# Q9HC03 Dolichyl-phosphate beta-glucosyltransferase in Homo sapiens

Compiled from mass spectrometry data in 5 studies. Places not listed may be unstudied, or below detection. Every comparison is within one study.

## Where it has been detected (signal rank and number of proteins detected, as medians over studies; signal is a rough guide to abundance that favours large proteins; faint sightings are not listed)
  craniopharyngioma [#1500 of 5300 (1 study)]
  liver microtissues [#890 of 1300 (1 study)]
  hTERT-BJ-5ta fibroblasts [#1300 of 2300 (1 study)]
  coronary artery smooth muscle cells [#2100 of 3600 (2 studies, 2100 to 2200)]